Yeast cytosolic proteins captured by a Tom6 wild-type cytosolic-domain peptide versus cysteine-blocked beads

Tom6 is a small subunit of the mitochondrial outer-membrane translocase (TOM complex), and its cytosolic domain carries a serine (Ser16) that cyclin-dependent kinase 1 phosphorylates during the cell cycle. A synthetic peptide covering this unmodified domain was coupled to SulfoLink beads and incubated with cytosolic fractions from Saccharomyces cerevisiae grown on glycerol. Proteins retained by the peptide were compared with those retained by beads blocked with cysteine alone, in order to find phosphatases that recognise the Tom6 sequence.

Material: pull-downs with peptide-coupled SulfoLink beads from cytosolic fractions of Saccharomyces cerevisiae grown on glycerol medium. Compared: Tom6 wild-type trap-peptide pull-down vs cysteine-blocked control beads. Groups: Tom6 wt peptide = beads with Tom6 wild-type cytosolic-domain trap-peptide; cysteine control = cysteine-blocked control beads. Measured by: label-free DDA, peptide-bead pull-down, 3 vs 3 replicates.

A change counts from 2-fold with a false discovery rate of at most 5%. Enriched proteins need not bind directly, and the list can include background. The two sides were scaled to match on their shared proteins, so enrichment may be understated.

Of 1343 proteins tested, 55 were enriched.

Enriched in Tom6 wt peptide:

| gene name | protein id | factor | same direction in |
| --- | --- | --- | --- |
| PSY2 | P40164 | 51-fold | 3/3 |
| MSN5 | P52918 | 29-fold | 3/3 |
| MTR10 | Q99189 | 21-fold | 3/3 |
| KAP122 | P32767 | 18-fold | 3/3 |
| KAP120 | Q02932 | 13-fold | 3/3 |
| ISN1 | Q99312 | 13-fold | 3/3 |
| YBP1 | P38315 | 11-fold | 3/3 |
| YFR006W | P43590 | 11-fold | 3/3 |
| UBP15 | P50101 | 9.8-fold | 3/3 |
| CDC55 | Q00362 | 9.3-fold | 3/3 |
| NMD5 | P46970 | 9-fold | 3/3 |
| PDI1 | P17967 | 8.1-fold | 3/3 |
| KAP104 | P38217 | 8-fold | 3/3 |
| SXM1 | Q04175 | 6.2-fold | 3/3 |
| HRP1 | Q99383 | 5.9-fold | 3/3 |
| SEC23 | P15303 | 5.7-fold | 3/3 |
| TPD3 | P31383 | 5.7-fold | 3/3 |
| KAP95 | Q06142 | 4.9-fold | 3/3 |
| CYC8 | P14922 | 4.8-fold | 3/3 |
| PPH22 | P23595 | 4.5-fold | 3/3 |
| ADH6 | Q04894 | 4.3-fold | 3/3 |
| CPR1 | P14832 | 4-fold | 3/3 |
| OPI10 | Q08202 | 4-fold | 3/3 |
| SAP185 | P40856 | 3.9-fold | 3/3 |
| KAP123 | P40069 | 3.7-fold | 3/3 |
| PPH21 | P23594 | 3.6-fold | 3/3 |
| MET18 | P40469 | 3.4-fold | 3/3 |
| KAP114 | P53067 | 3.1-fold | 3/3 |
| SSB1 | P11484 | 3.1-fold | 3/3 |
| GRE2 | Q12068 | 3-fold | 3/3 |
| PSR1 | Q07800 | 3-fold | 3/3 |
| PSE1 | P32337 | 2.9-fold | 3/3 |
| RTS1 | P38903 | 2.8-fold | 3/3 |
| DDR48 | P18899 | 2.8-fold | 3/3 |
| YGR017W | P53210 | 2.6-fold | 3/3 |
| GLC3 | P32775 | 2.4-fold | 3/3 |
| RUP1 | Q12242 | 2.4-fold | 3/3 |
| UFD4 | P33202 | 2.3-fold | 3/3 |
| SEC27 | P41811 | 2.3-fold | 3/3 |
| UBR1 | P19812 | 2.3-fold | 3/3 |

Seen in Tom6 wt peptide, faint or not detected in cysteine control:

| gene name | accession | replicates detected |
| --- | --- | --- |
| NTA1 | P40354 | 3/3 |
| NUP84 | P52891 | 3/3 |
| WHI2 | P12611 | 3/3 |
| PPH3 | P32345 | 3/3 |
| SSK2 | P53599 | 3/3 |
| WTM2 | Q12206 | 3/3 |
| PSY4 | P38193 | 3/3 |
| ARP6 | Q12509 | 3/3 |
| FUS3 | P16892 | 3/3 |
| MDM20 | Q12387 | 3/3 |
| CWH41 | P53008 | 3/3 |
| SWI6 | P09959 | 3/3 |
| SWD2 | P36104 | 3/3 |
| TUB4 | P53378 | 3/3 |
| CSM1 | P25651 | 3/3 |

Enriched proteins include the PP2A scaffold TPD3, regulatory CDC55 and catalytic PPH21 and PPH22, and the PP4 regulatory subunits PSY2 and PSY4 with catalytic PPH3, so both phosphatases appear to be captured as whole holoenzymes. A large group of importin-beta family karyopherins (MSN5, MTR10, KAP120, KAP122, KAP95 and others) is also enriched. As in any peptide pull-down, enrichment shows association with the bait in lysate and not necessarily direct binding.